# PC 18:0_22:6

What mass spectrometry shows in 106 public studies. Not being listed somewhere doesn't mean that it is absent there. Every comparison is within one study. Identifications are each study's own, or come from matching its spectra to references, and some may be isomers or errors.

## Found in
- blood plasma (Homo sapiens)  21 studies
- liver (Mus musculus)  8 studies
- blood plasma (Mus musculus)  7 studies
- heart (Mus musculus)  4 studies
- blood serum (Mus musculus)  4 studies
- blood serum (Homo sapiens)  2 studies
- MDA-MB-231 cells (Homo sapiens)  2 studies
- MIA PaCa-2 cells (Homo sapiens)  2 studies
- Hep3B cells (Homo sapiens)  2 studies
- brain (Mus musculus)  2 studies
- ear skin (Mus musculus)  2 studies
- skeletal muscle (Mus musculus)  2 studies
- white adipose tissue (Mus musculus)  2 studies
- bone marrow-derived macrophages (Mus musculus)  2 studies
- basal ganglia (Mus musculus)  2 studies
- cerebellum (Mus musculus)  2 studies
- cerebral cortex (Mus musculus)  2 studies
- hippocampus (Mus musculus)  2 studies
- hypothalamus (Mus musculus)  2 studies
- medulla (Mus musculus)  2 studies
- midbrain (Mus musculus)  2 studies
- olfactory bulb (Mus musculus)  2 studies
- pons (Mus musculus)  2 studies
- thalamus (Mus musculus)  2 studies
- CD8+ T cells (Mus musculus)  2 studies
- cerebrum (Mus musculus)  2 studies
- right ventricle (Ovis aries)  2 studies
- right ventricle (Rattus norvegicus)  2 studies
- blood plasma (Rattus norvegicus)  2 studies
- skeletal muscle (Bos taurus)  1 study
- MDCK cells (Canis lupus familiaris)  1 study
- 1771 cells (Canis lupus familiaris)  1 study
- 17CM98 cells (Canis lupus familiaris)  1 study
- Abram cells (Canis lupus familiaris)  1 study
- Angus cells (Canis lupus familiaris)  1 study
- Bliley cells (Canis lupus familiaris)  1 study
- C2 cells (Canis lupus familiaris)  1 study
- CML10C2 cells (Canis lupus familiaris)  1 study
- CML6M cells (Canis lupus familiaris)  1 study
- CMT12 cells (Canis lupus familiaris)  1 study
- CMT27 cells (Canis lupus familiaris)  1 study
- CTAC cells (Canis lupus familiaris)  1 study
- Cindy-HSA cells (Canis lupus familiaris)  1 study
- D17 cells (Canis lupus familiaris)  1 study
- DH82 cells (Canis lupus familiaris)  1 study
- Den-HSA cells (Canis lupus familiaris)  1 study
- Gracie cells (Canis lupus familiaris)  1 study
- HMPOS cells (Canis lupus familiaris)  1 study
- Jones cells (Canis lupus familiaris)  1 study
- Kinsey cells (Canis lupus familiaris)  1 study
- McKinley cells (Canis lupus familiaris)  1 study
- Moresco cells (Canis lupus familiaris)  1 study
- Nike cells (Canis lupus familiaris)  1 study
- OS24 cells (Canis lupus familiaris)  1 study
- OSA8 cells (Canis lupus familiaris)  1 study
- PARKS cells (Canis lupus familiaris)  1 study
- SB cells (Canis lupus familiaris)  1 study
- STSA-1 cells (Canis lupus familiaris)  1 study
- Tyler1 cells (Canis lupus familiaris)  1 study
- Tyler2 cells (Canis lupus familiaris)  1 study
- Yamane cells (Canis lupus familiaris)  1 study
- skeletal muscle (Danio rerio)  1 study
- HEK293 cells (Homo sapiens)  1 study
- dried blood spots (Homo sapiens)  1 study
- tongue (Homo sapiens)  1 study
- subcutaneous adipose tissue (Homo sapiens)  1 study
- visceral adipose tissue (Homo sapiens)  1 study
- superior frontal grey matter (Homo sapiens)  1 study
- superior frontal white matter (Homo sapiens)  1 study
- superior parietal grey matter (Homo sapiens)  1 study
- superior parietal white matter (Homo sapiens)  1 study
- fallopian tube epithelial cells (Homo sapiens)  1 study
- ovarian cancer cells (Homo sapiens)  1 study
- umbilical cord blood plasma (Homo sapiens)  1 study
- cerebrospinal fluid (Homo sapiens)  1 study
- aortic valve (Homo sapiens)  1 study
- U2OS cells (Homo sapiens)  1 study
- MCF-7 cells (Homo sapiens)  1 study
- T-47D cells (Homo sapiens)  1 study
- A549 cells (Homo sapiens)  1 study
- PANC-1 cells (Homo sapiens)  1 study
- temporal cortex (Brodmann area 38) (Homo sapiens)  1 study
- RCC4 cells (Homo sapiens)  1 study
- dorsolateral prefrontal cortex (Homo sapiens)  1 study
- HT-1080 cells (Homo sapiens)  1 study
- white adipose tissue (Homo sapiens)  1 study
- brain (Mesocricetus auratus)  1 study
- C2C12 cells (Mus musculus)  1 study
- adrenal gland (Mus musculus)  1 study
- brown adipose tissue (Mus musculus)  1 study
- eye (Mus musculus)  1 study
- kidney (Mus musculus)  1 study
- small intestine (Mus musculus)  1 study
- testis (Mus musculus)  1 study
- feces (Mus musculus)  1 study
- skin (Mus musculus)  1 study
- blood plasma (Mus musculus with Plasmodium chabaudi)  1 study
- cecum (Mus musculus with Escherichia coli)  1 study
- cecum (Mus musculus)  1 study
- retina (Mus musculus)  1 study
- spleen B cells (Mus musculus)  1 study
- embryonic fibroblasts (Mus musculus)  1 study
- cultured kidney cells (Mus musculus)  1 study
- adipose tissue (Mus musculus)  1 study
- colon mucosa (Mus musculus)  1 study
- inguinal adipose tissue (Mus musculus)  1 study
- perigonadal adipose tissue (Mus musculus)  1 study
- KPC cells (Mus musculus)  1 study
- stomach contents (Mus musculus)  1 study
- proximal small intestine contents (Mus musculus)  1 study
- mid small intestine contents (Mus musculus)  1 study
- distal small intestine contents (Mus musculus)  1 study
- NIH-3T3 cells (Mus musculus)  1 study
- heart ventricle (Mus musculus)  1 study
- liver tumor (Mus musculus)  1 study
- bronchoalveolar lavage fluid (Mus musculus)  1 study
- gastrocnemius muscle (Mus musculus)  1 study
- spinal cord (Mus musculus)  1 study
- cultured cells (Mycoplasma mycoides)  1 study
- spleen (Myotis lucifugus)  1 study
- spleen (Myotis lucifugus with Pseudogymnoascus destructans)  1 study
- white adipose tissue (Myotis lucifugus)  1 study
- blood serum (Rattus norvegicus)  1 study
- gastrocnemius muscle (Rattus norvegicus)  1 study
- heart (Rattus norvegicus)  1 study
- kidney (Rattus norvegicus)  1 study
- liver (Rattus norvegicus)  1 study
- brown adipose tissue (Rattus norvegicus)  1 study
- white adipose tissue (Rattus norvegicus)  1 study
- optic chiasm (Xenopus laevis)  1 study
- optic tectum (Xenopus laevis)  1 study

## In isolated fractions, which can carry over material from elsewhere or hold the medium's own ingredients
- skeletal muscle, mitochondria (Homo sapiens)  1 study
- frontal cortex, extracellular vesicles (Homo sapiens)  1 study
- endothelial cells, extracellular vesicles (Mus musculus)  1 study
- heart, mitochondria (Mus musculus)  1 study
- NIH-3T3 cells, nucleus (Mus musculus)  1 study
- NIH-3T3 cells, membranes (Mus musculus)  1 study
- skeletal muscle, mitochondria (Mus musculus)  1 study
- kidney cortex, mitochondria (Rattus norvegicus)  1 study

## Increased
- bone marrow-derived macrophages from male C57BL/6J mice; acetylated LDL preload vs untreated: 2-fold (n=4)
- bone marrow-derived macrophages from male C57BL/6J mice; TLR3 ligand (48 h) vs untreated: 2.3-fold (n=4)
- bone marrow-derived macrophages from male C57BL/6J mice; TLR4 ligand (48 h) vs untreated: 2.9-fold (n=4)
- bone marrow-derived macrophages differentiated in culture from C57BL/6J mice; TLR3 ligand (24 h) vs untreated: 1.8-fold (n=4)
- bone marrow-derived macrophages differentiated in culture from C57BL/6J mice; TLR4 ligand (24 h) vs untreated: 2.2-fold (n=4)
- bone marrow-derived macrophages differentiated in culture from C57BL/6J mice; TLR3 ligand (48 h) vs untreated: 1.9-fold (n=4)
- bone marrow-derived macrophages differentiated in culture from C57BL/6J mice; TLR4 ligand (48 h) vs untreated: 2.7-fold (n=4)
- bone marrow-derived macrophages from C57BL/6J mice; TLR3 ligand (48 h) vs untreated, wild type: 2.8-fold (n=3)
- bone marrow-derived macrophages from C57BL/6J mice; TLR4 ligand (48 h) vs untreated, wild type: 3-fold (n=4)
- bone marrow-derived macrophages from C57BL/6J mice; TLR3 ligand (48 h) vs untreated: 2.4-fold (n=4)
- bone marrow-derived macrophages from C57BL/6J mice; TLR4 ligand (48 h) vs untreated: 2.3-fold (n=4)
- bone marrow-derived macrophages from C57BL/6J mice; TLR4 ligand (48 h) vs untreated, in MyD88 knockout: 2.7-fold (n=4)
- bone marrow-derived macrophages from C57BL/6J mice, wild-type; interferon-beta vs untreated: 1.9-fold (n=4)
- bone marrow-derived macrophages from C57BL/6J mice, wild-type; TLR3 ligand vs untreated: 3.2-fold (n=4)
- bone marrow-derived macrophages from C57BL/6J mice, wild-type; TLR4 ligand vs untreated: 1.6-fold (n=4)
- bone marrow-derived macrophages from C57BL/6J mice, wild-type; TLR4 ligand plus interferon-gamma vs untreated: 3.4-fold (n=4)
- bone marrow-derived macrophages from C57BL/6J mice, IFNAR knockout; TLR4 ligand plus interferon-gamma vs untreated, in IFNAR knockout cells: 1.7-fold (n=4)
- mouse Ift88-null kidney cells; Ift88 knockout vs Ift88 rescue: 2-fold (n=6)
- liver of 6-week-old male C57BL/6J mice; Scd1-defective (Scd1 ab-2J) vs wild type: 3-fold (n=5)
- human MCF-7 breast cancer cells; giredestrant (7 days) vs DMSO: 1.6-fold (n=4)
- human MCF-7 breast cancer cells; giredestrant (14 days) vs DMSO: 1.7-fold (n=4)
- human MCF-7 breast cancer cells; giredestrant (1 nM, 7 days) vs DMSO: 1.5-fold (n=4)
- (peri)nuclear fraction of mouse NIH-3T3 fibroblasts; valinomycin (10 µM, 48 h) vs vehicle: 3.8-fold (n=3)
- non-nuclear membrane fraction of mouse NIH-3T3 fibroblasts; valinomycin (10 µM, 48 h) vs vehicle: 3.2-fold (n=3)
- right ventricular free wall of adult male rats; monocrotaline with vehicle vs control: 1.6-fold (n=10)
- hind leg skeletal muscle of 6-week-old male C57BL/6J mice; Scd1-defective (Scd1 ab-2J) vs wild type: 1.7-fold (n=5)
- longissimus dorsi muscle (ribeye) of Black Angus cattle; grass-fed (pasture-finished) vs grain-fed: 2.2-fold (n=8)
- skin of 6-week-old male C57BL/6J mice; Scd1-defective (Scd1 ab-2J) vs wild type: 2.2-fold (n=5)
- white abdominal fat of 6-week-old male C57BL/6J mice; Scd1-defective (Scd1 ab-2J) vs wild type: 1.7-fold (n=5)

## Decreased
- atria of approximately 20-week-old female FVB/N mice; dnPI3K transgene (homozygous) vs non-transgenic, females: 2.1-fold (n=10)
- atria of approximately 20-week-old female FVB/N mice; dnPI3K transgene (heterozygous) vs non-transgenic, females: 1.7-fold (n=10)
- atria of approximately 20-week-old male FVB/N mice; dnPI3K transgene (homozygous) vs non-transgenic, males: 2.1-fold (n=7)
- atria of approximately 20-week-old male FVB/N mice; dnPI3K transgene (heterozygous) vs non-transgenic, males: 1.6-fold (n=10)
- blood plasma of 26-week-old female mice; alkylglycerol diet vs standard chow, in dilated cardiomyopathy: 1.9-fold (n=7)
- blood plasma of 26-week-old female mice; alkylglycerol diet vs standard chow, in non-transgenic mice: 3.6-fold (n=11)
- serum of adult male C57BL/6 mice; deoxycholic acid in drinking water vs plain water, both on chow diet: 1.5-fold (n=11)
- bone marrow-derived macrophages from mice; LPS plus IFNγ vs untreated: 2.5-fold (n=4)
- brown adipose tissue of 8-10 week old male C57BL/6J mice; Fads2 knockout vs wild type: 2.2-fold (n=3)
- activated OT-I CD8+ T cells from mice expanded in culture; phosphoethanolamine (1 day) vs control medium: 1.7-fold (n=5)
- activated OT-I CD8+ T cells from mice expanded in culture; phosphoethanolamine (3 days) vs control medium: 1.6-fold (n=5)
- activated OT-I CD8+ T cells from mice expanded in culture; phosphoethanolamine (5 days) vs control medium: 1.9-fold (n=5)
- ear skin of mice at 10 weeks of age; Spade vs wild type at 10 weeks: 1.9-fold (n=3)
- ventricles of 26-week-old female mice; alkylglycerol diet vs standard chow, in dilated cardiomyopathy: 1.5-fold (n=7)
- ventricles of 26-week-old female mice; alkylglycerol diet vs standard chow, in non-transgenic mice: 1.5-fold (n=11)
- human Hep3B cells expressing PNPLA3(I148M); oleic acid (24 h) vs basal medium, in PNPLA3(I148M) cells: 2-fold (n=12)
- liver of 8-10 week old male C57BL/6J mice; Fads2 knockout vs wild type: 1.8-fold (n=3)
- liver of female fat-1 transgenic mice fed a high-fat diet; ethanol binge (5 g/kg, 9 h) vs saline, fat-1 mice on a high-fat diet: 1.7-fold (n=7)
- liver tumors of male Alb-Cre mice aged 18 months vs livers of male Alb-Cre mice aged 18 months; SART1 knockout liver tumors vs wild type liver, at 18 months: 1.5-fold (n=3)
- human MCF-7 breast cancer cells; palbociclib (200 nM, 7 days) vs DMSO: 1.6-fold (n=4)
- human MDA-MB-231 breast cancer cells; Zeb1 stable knockdown vs shCtrl control: 6.6-fold (n=9)
- human MDA-MB-231 breast cancer cells; 3 µM complex 1 (2 h) vs DMSO: 1.6-fold (n=3)
- human MDA-MB-231 breast cancer cells; 10 µM complex 1 (2 h) vs DMSO: 2-fold (n=3)
- human MDA-MB-231 breast cancer cells; 3 µM complex 2 (2 h) vs DMSO: 1.7-fold (n=3)
- human MDA-MB-231 breast cancer cells; 10 µM complex 2 (2 h) vs DMSO: 1.7-fold (n=3)
- human Panc1 pancreatic ductal adenocarcinoma cells; gemcitabine-resistant vs control: 3.1-fold (n=3)
- skeletal muscle of 8-10 week old male C57BL/6J mice; Fads2 knockout vs wild type: 1.5-fold (n=3)
- testis of 8-10 week old male C57BL/6J mice; Fads2 knockout vs wild type: 2.5-fold (n=3)